# Rnf40 – E3 ubiquitin-protein ligase BRE1B in Mus musculus

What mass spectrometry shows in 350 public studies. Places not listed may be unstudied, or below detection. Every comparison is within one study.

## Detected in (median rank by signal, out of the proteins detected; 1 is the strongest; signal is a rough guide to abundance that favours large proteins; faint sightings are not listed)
• activated CD4+ T cells: rank 350 of 4600 (2 studies, 330 to 360)
• naive CD4+ T cells: rank 410 of 4200 (2 studies, 390 to 430)
• embryo head: rank 930 of 7400 (1 study)
• dentate gyrus: rank 750 of 4700 (1 study)
• T-cell blasts: rank 710 of 4100 (1 study)
• primary neurons: rank 1100 of 9200 (1 study)
• E0771 cells: rank 880 of 6000 (1 study)
• B16-F10 cells: rank 980 of 7400 (1 study)
• lymph node T cells: rank 990 of 7000 (1 study)
• induced regulatory T cells: rank 830 of 3800 (1 study)
• blood progenitor cells: rank 1200 of 8300 (1 study)
• Th17 cells: rank 1100 of 6000 (1 study)
• cortical neurons (Mus musculus with West Nile virus): rank 1100 of 4800 (1 study)
• monocytic MDSCs: rank 680 of 1900 (1 study)
• Th2 cells: rank 1300 of 7200 (2 studies, 950 to 1700)
• posterior presomitic mesoderm: rank 1400 of 7400 (1 study)
• spermatocytes: rank 1400 of 7000 (1 study)
• ML-1 cells: rank 1400 of 7000 (1 study)
• round spermatids: rank 1300 of 6100 (2 studies, 470 to 2100)
• neural stem cells: rank 1400 of 6500 (2 studies, 890 to 1800)
• B cells: rank 1400 of 6000 (3 studies, 1100 to 1800)
• naive CD8+ T cells: rank 1200 of 4700 (2 studies, 1200 to 1300)
• T cells: rank 1400 of 6100 (3 studies, 1100 to 3000)
• dentate gyrus granule cell layer: rank 1100 of 3700 (1 study)
• MH22a cells: rank 1500 of 6300 (1 study)
• anterior presomitic mesoderm: rank 1700 of 7500 (1 study)
• colon epithelium (Mus musculus with Citrobacter rodentium): rank 1500 of 6300 (1 study)
• somites: rank 1700 of 7500 (1 study)
• primary myoblasts: rank 1200 of 4100 (1 study)
• MutuDC cells: rank 1600 of 6400 (1 study)
• NSC-34 cells: rank 1600 of 6300 (1 study)
• forebrain excitatory neurons: rank 1400 of 4700 (1 study)
• activated splenocytes: rank 1500 of 5000 (1 study)
• cortical neurons: rank 1600 of 5500 (6 studies, 770 to 3500)
• bone marrow pro/pre-B cells: rank 1400 of 4200 (1 study)
• spleen B cells: rank 1600 of 5900 (2 studies, 1400 to 1900)
• neocortex: rank 1600 of 5100 (1 study)
• cytotoxic T cells: rank 1900 of 6600 (5 studies, 1500 to 2000)
• activated B cells: rank 2100 of 7800 (2 studies, 1700 to 2500)
• blood basophils: rank 1400 of 3700 (1 study)
• CD8+ T cells: rank 2000 of 6700 (12 studies, middle half 1600 to 2600)
• liver sinusoidal endothelial cells: rank 1900 of 6500 (1 study)
• Ba/F3 cells: rank 1800 of 5300 (2 studies, 1400 to 2100)
• glomerular endothelial cells: rank 1500 of 4000 (1 study)
• leukemia stem cells: rank 1900 of 6100 (2 studies, 1200 to 2600)
• γδT17 cells: rank 1900 of 6100 (1 study)
• spinal cord stem cell cultures: rank 1800 of 4900 (1 study)
• CGR8 cells: rank 2000 of 6000 (1 study)
• hippocampal CA pyramidal cell layer: rank 1600 of 3800 (1 study)
• lung neutrophils: rank 1700 of 4200 (1 study)
• CD4+ T cells: rank 2200 of 7100 (7 studies, 680 to 2800)
• head: rank 2000 of 5800 (1 study)
• intestinal crypts: rank 1600 of 3800 (2 studies, 1500 to 1800)
• spinal cord neural stem cells: rank 1900 of 5400 (1 study)
• neuroblastoma tumor: rank 2400 of 8200 (2 studies, 1400 to 3400)
• bone marrow neutrophils: rank 1700 of 3800 (2 studies)
• spermatogonia: rank 2100 of 5900 (2 studies, 1900 to 2300)
• glomeruli: rank 2700 of 9700 (1 study)
• N9 microglia: rank 2200 of 6300 (1 study)
• peritoneal exudate cells: rank 1900 of 4700 (1 study)
• colon epithelial cells: rank 2200 of 5800 (4 studies, 1200 to 2600)
• tenocytes: rank 2300 of 6200 (1 study)
• preMegE bone marrow progenitors: rank 1900 of 4200 (1 study)
• kidney medullary cells: rank 1900 of 4200 (1 study)
• liver endothelial cells: rank 1900 of 4100 (1 study)
• preCFU-E bone marrow progenitors: rank 2000 of 4400 (1 study)
• hematopoietic progenitor cells: rank 2400 of 6600 (1 study)
• retinal progenitor cells: rank 2000 of 4700 (1 study)
• pancreatic cancer organoids: rank 2100 of 5100 (1 study)
• Pfa1 cells: rank 1900 of 4100 (1 study)
• inhibitory forebrain neurons: rank 1800 of 3800 (1 study)
• B16 cells: rank 2200 of 5600 (1 study)
• muscle stem cells: rank 2300 of 5900 (2 studies, 2200 to 2400)
• cardiac outflow tract: rank 2400 of 6200 (1 study)
• neural retina: rank 2400 of 6200 (2 studies, 2200 to 2600)
• hepatoma cells: rank 2800 of 8600 (1 study)
• lung fibroblasts: rank 2600 of 7100 (1 study)
• lung tumor: rank 2200 of 5000 (2 studies, 1400 to 2900)
• mesangial cells: rank 1800 of 3500 (1 study)
• thymus: rank 2700 of 7800 (3 studies, 1900 to 2800)
• spleen: rank 2600 of 7000 (10 studies, middle half 2000 to 3700)
• embryonic cerebral cortex: rank 2400 of 6200 (2 studies, 1700 to 3100)
• corpus callosum: rank 2100 of 4500 (1 study)
• spleen T cells: rank 1800 of 3300 (1 study)
• AML cells: rank 2300 of 5600 (1 study)
• femur: rank 2500 of 6200 (1 study)
• KP-1 cells: rank 1900 of 3600 (1 study)
• colon: rank 3000 of 8800 (3 studies, 2800 to 4100)
• cerebral cortex: rank 2600 of 6700 (4 studies, 1700 to 3600)
• embryo: rank 2400 of 5700 (1 study)
• natural killer cells: rank 2200 of 4600 (2 studies, 1300 to 3100)
• cortico-hippocampal neurons: rank 2000 of 4000 (1 study)
• forearm bone: rank 2600 of 6400 (1 study)
• podocytes: rank 2400 of 5500 (2 studies, 2100 to 2700)
• Hoxb8-FL cells: rank 1700 of 2600 (1 study)
• LLC cells: rank 2400 of 5500 (1 study)
• microglia: rank 2600 of 6300 (7 studies, 1900 to 3300)
• mIMCD-3 cells: rank 2300 of 5100 (2 studies, 1700 to 2900)
• immortalized bone marrow-derived macrophages: rank 2200 of 4400 (5 studies, 1200 to 2700)
• NIH-3T3 cells: rank 2600 of 6200 (4 studies, 2300 to 2900)
• pelvis: rank 2600 of 6100 (1 study)
• cortical astrocytes: rank 2700 of 6500 (1 study)
• muscle satellite cells: rank 1700 of 2700 (1 study)
• embryonic fibroblasts: rank 2700 of 6500 (17 studies, middle half 1700 to 3500)
• mammary tumor cells: rank 1700 of 2700 (1 study)
• ovary: rank 2800 of 6900 (2 studies)
• brain: rank 2800 of 6900 (14 studies, middle half 2100 to 4300)
• kidney glomerulus: rank 3200 of 8800 (1 study)
• hippocampus: rank 2600 of 5800 (7 studies, 1100 to 3500)
• C2C12 cells: rank 2900 of 7200 (1 study)
• fibroblasts: rank 2800 of 6400 (2 studies, 2500 to 3000)
• embryonic stem cells: rank 2500 of 5100 (22 studies, middle half 2200 to 2900)
• mast cells: rank 2800 of 6600 (1 study)
• peritoneal mast cells: rank 2400 of 4700 (1 study)
• marginal zone B cells: rank 2500 of 4900 (1 study)
• RAW264.7 cells: rank 2500 of 4900 (5 studies, 85 to 3300)
• splenic marginal zone B cells: rank 2500 of 4900 (1 study)
• J774A.1 cells: rank 2700 of 5900 (1 study)
• quadriceps muscle: rank 2300 of 4000 (1 study)
• KPK cells: rank 2200 of 3700 (1 study)
• liver: rank 2900 of 6400 (25 studies, middle half 2400 to 4000)
• MEF cells: rank 2600 of 5100 (1 study)
• hepatocytes: rank 3100 of 7100 (2 studies, 2300 to 3900)
• testis: rank 3200 of 7200 (5 studies, 2800 to 5000)
• forebrain: rank 3200 of 7600 (1 study)
• bone marrow monocytes: rank 2400 of 4100 (1 study)
• BMA3.1A7 cells: rank 2800 of 5500 (1 study)
• thoracic aorta: rank 3400 of 7900 (1 study)
• dorsal root ganglion: rank 3600 of 8800 (2 studies, 3400 to 3700)
• blood myeloid cells: rank 2900 of 6000 (1 study)
• preosteoclasts: rank 2900 of 5600 (1 study)
• bone marrow-derived macrophages: rank 3100 of 6200 (6 studies, 430 to 4500)
• glomerulus: rank 3100 of 6300 (3 studies, 2500 to 3300)
• morula: rank 2200 of 3300 (1 study)
• Neuro-2a cells: rank 3300 of 7200 (2 studies, 3000 to 3700)
• IMG microglial cells: rank 3500 of 7700 (2 studies, 3200 to 3800)
• retina: rank 3000 of 5400 (6 studies, 1100 to 3200)
• heart: rank 2800 of 4900 (3 studies, 2200 to 4400)
• thalamus: rank 3800 of 8800 (1 study)
• cerebellum: rank 3300 of 6700 (4 studies, 2700 to 4500)
• blastocyst: rank 2900 of 5200 (2 studies, 2800 to 3000)
• AML12 cells: rank 2600 of 4100 (3 studies, 1500 to 3100)
• immortalized macrophages: rank 2900 of 4900 (1 study)
• striatum: rank 3500 of 7200 (4 studies, 3400 to 4400)
• GT1-7 cells: rank 2700 of 4200 (1 study)
• mini-oocytes: rank 3200 of 6000 (1 study)
• lung adenocarcinoma cells: rank 3100 of 5500 (1 study)
• kidney: rank 3400 of 6700 (8 studies, middle half 3100 to 3800)
• LM3 cells: rank 3100 of 5800 (1 study)
• fetal liver HSPCs: rank 2500 of 3800 (1 study)
• spinal cord macrophages: rank 3800 of 8400 (1 study)
• diaphragm: rank 3300 of 6100 (1 study)
• paw skin: rank 3500 of 6900 (2 studies, 3400 to 3500)
• intestinal epithelial cells: rank 3600 of 7300 (1 study)
• bone marrow: rank 3700 of 7600 (2 studies, 2800 to 4600)
• iKras PDAC cells: rank 3000 of 5100 (1 study)
• lung: rank 3500 of 6600 (9 studies, middle half 2400 to 3800)
• pancreatic islets: rank 3600 of 7200 (4 studies, 3300 to 3700)
• pluripotent stem cells: rank 3600 of 7000 (1 study)
• CLU177 cells: rank 2800 of 4100 (1 study)
• MIN6 cells: rank 3300 of 5600 (2 studies, 2000 to 4600)
• distal colon: rank 3400 of 6000 (1 study)
• Hepa 1-6 cells: rank 3900 of 7800 (1 study)
• large intestine: rank 3800 of 7300 (1 study)
• pancreatic epithelial cells: rank 3300 of 5400 (1 study)
• ileum: rank 3500 of 6100 (1 study)
• proximal colon: rank 3500 of 5900 (1 study)
• BV-2 cells: rank 3600 of 6200 (3 studies, 3300 to 4600)
• bEnd.3 cells: rank 3300 of 5300 (2 studies, 3200 to 3500)
• calvarial osteoblasts: rank 3200 of 4800 (1 study)
• calvaria: rank 3100 of 4600 (1 study)
• cortical GFP-negative cells: rank 3100 of 4700 (1 study)
• prefrontal cortex: rank 3600 of 6200 (3 studies, 2800 to 4000)
• brain endothelial cells: rank 3400 of 5500 (1 study)
• splenic red pulp macrophages: rank 3700 of 6400 (1 study)
• bone marrow inflammatory monocytes: rank 3800 of 6700 (1 study)
• gastruloids: rank 3300 of 5000 (1 study)
• visceral adipose tissue: rank 4400 of 8700 (1 study)
• peritoneal macrophages: rank 3900 of 6800 (1 study)
• small intestine: rank 3400 of 5200 (1 study)
• subcutaneous adipose tissue: rank 4500 of 8700 (1 study)
• Hoxb8 progenitor cells: rank 3300 of 4800 (1 study)
• midbrain: rank 3400 of 5100 (1 study)
• pancreas: rank 4200 of 7400 (2 studies, 4100 to 4200)
• gonadal adipose tissue: rank 3900 of 6400 (1 study)
• stomach: rank 4300 of 7700 (3 studies, 3800 to 5000)
• intestinal organoids: rank 3600 of 5300 (2 studies, 3100 to 4200)
• small cell lung cancer cells: rank 3800 of 5700 (1 study)
• hypothalamus: rank 4100 of 6800 (2 studies, 3500 to 4800)
• brown adipose tissue: rank 3900 of 6100 (3 studies, 3000 to 4200)
• cancer-associated fibroblasts: rank 3800 of 5500 (1 study)
• intestine: rank 4500 of 7600 (3 studies, 1700 to 4700)
• cultured microglia: rank 4400 of 7000 (1 study)
• astrocytes: rank 4400 of 6800 (2 studies, 3900 to 4800)
• kidney tubules: rank 4300 of 6600 (1 study)
• subcutaneous white adipose tissue: rank 4600 of 7100 (2 studies, 3800 to 5400)
• pancreatic cancer cells: rank 4800 of 7100 (1 study)

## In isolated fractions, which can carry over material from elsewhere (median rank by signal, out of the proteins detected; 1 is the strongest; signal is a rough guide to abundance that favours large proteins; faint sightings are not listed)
• T-cell blasts, exosomes: rank 200 of 3100 (1 study)
• early differentiated embryonic stem cells, chromatin: rank 560 of 4200 (1 study)
• epiblast stem cells, chromatin: rank 740 of 4000 (1 study)
• embryonic stem cells, chromatin: rank 690 of 3400 (4 studies, 550 to 1200)
• embryonic stem cells, nuclear extract: rank 920 of 3800 (1 study)
• T-cell blasts, T-cell immunological synaptosomes: rank 930 of 3300 (1 study)
• pancreas, soluble fraction: rank 1100 of 4000 (1 study)
• bone marrow, membranes: rank 1800 of 8500 (1 study)
• embryonic stem cells, nucleus: rank 1700 of 6700 (1 study)
• C2C12 cells, nucleus: rank 1700 of 5800 (1 study)
• gonadal white adipocytes, culture medium: rank 2000 of 6900 (1 study)

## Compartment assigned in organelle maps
• nucleus: liver, RAW264.7 cells

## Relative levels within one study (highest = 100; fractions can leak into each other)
• glomerular endothelial cells 100, mesangial cells 66, podocytes 45
• blastocyst 100, morula 46, 8-cell embryo 39, late 1-cell embryo 25, down to late 2-cell embryo 17
• microglia 100, BV-2 cells 20, cultured microglia 18
• dorsal root ganglion 100, paw skin 90, dorsal spinal cord 45, sciatic nerve 26

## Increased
• 120 h vs 0 h [mouse embryonic stem cell-derived gastruloids]: 1.5x (n=3)
• 4F mini-oocytes (day 21) vs in vivo fully grown oocytes [oocyte-like cells (mini-oocytes) induced in culture from mouse embryonic stem cells vs fully grown oocytes collected from ovaries of mice]: 2.9x (n=3)
• 8F mini-oocytes (day 21) vs in vivo fully grown oocytes [oocyte-like cells (mini-oocytes) induced in culture from mouse embryonic stem cells vs fully grown oocytes collected from ovaries of mice]: 2.8x (n=3)

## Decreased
• 4 weeks vs 1 week of age [kidney of C57BL/6J mice]: 1.7x (n=10)
• p38a deletion (4-hydroxytamoxifen) vs ethanol vehicle [mouse mammary tumour cells with a conditional p38a (Mapk14) allele, SILAC-labelled cultures]: 1.6x (n=7)
• IgE and IL-4 vs untreated [cultured primary mouse mast cells]: 1.7x (n=4)
• IgE, IL-4 and IL-33 vs untreated [cultured primary mouse mast cells]: 1.7x (n=4)
• beta-cell Vps41 knockout vs floxed control [pancreatic islets of female mice]: 1.8x (n=3)
• zygotene vs leptotene spermatocytes [sorted male germ cells from mouse testis]: 1.7x (n=3)

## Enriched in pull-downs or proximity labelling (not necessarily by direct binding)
• EdU pulse-chase (2 h) vs DMSO control with 2 h chase [streptavidin pull-downs of EdU-labelled DNA-bound proteins from murine polyomavirus-infected C57 mouse embryonic fibroblasts]: 4.4x (n=5)
• Xist ΔB+C ChIRP (doxycycline) vs no-doxycycline full-length control [Xist ChIRP pull-downs from differentiated male mouse embryonic stem cells carrying inducible Xist (day 3 of differentiation)]: quantified only in Xist ΔB+C DOX (n=3)
• biotin-labelled p300 proximity pull-down vs no-biotin control [streptavidin pull-downs from mouse gastruloids expressing a p300 proximity-labelling fusion]: quantified only in Plus biotin (n=3)
• Anxa1-Cre APEX2 pull-down vs Cre-negative control, Lrrk2 G2019S vehicle [streptavidin pull-downs of APEX2-biotinylated proteins from the striatum of adult mice with Anxa1-Cre-targeted dopamine axons]: 16x (n=3)

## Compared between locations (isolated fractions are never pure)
• dentate gyrus granule cells vs CA pyramidal cells [Mus musculus]: 1.8x higher (n=2)
• dorsal spinal cord vs dorsal root ganglia [Mus musculus]: 2.2x lower (n=6)
• BFP-positive vs reporter-negative cells [FACS-sorted cells from mouse embryonic stem cell-derived gastruloids]: 1.6x lower (n=3)
• kidney vs liver, ZT4 [Mus musculus nuclear extract]: 1.6x lower (n=3)
• lung vs liver, ZT7 [Mus musculus nuclear extract]: 1.5x lower (n=3)
• mesangial cells vs endothelial cells [Mus musculus]: 1.5x lower (n=5)
• nucleus vs cytosol [mouse neural stem cells]: 1.8x lower (n=4)
• podocytes vs endothelial cells [Mus musculus]: 2.2x lower (n=5)
• TIS vs parental cell lysate [Mus musculus T-cell blasts]: 4.8x lower (n=3)
• exosomes vs parental cell lysate [Mus musculus T-cell blasts]: 7.9x higher (n=3)
• exosomes vs parental cell lysate [Mus musculus T-cell blasts]: 4.8x lower (n=3)

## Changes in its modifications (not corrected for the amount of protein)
• S255 phosphorylation (Q3U319): 32 °C vs 37 °C, both in 350 mOsm/l medium [quiescent primary lung fibroblasts from mice, grown to confluence in culture]: 1.4x higher (n=2)
• S584 and/or S585 phosphorylation (Q3U319): ruxolitinib and EPO vs EPO alone, wild-type JAK2 [mouse Ba/F3 pro-B cells expressing JAK2]: 7.5x higher (n=4)
• S585 phosphorylation (Q3U319): quizartinib (1.5 h) vs untreated [mouse Ba/F3 cells expressing FLT3-ITD with the insertion in the juxtamembrane domain]: 5.4x higher (n=4)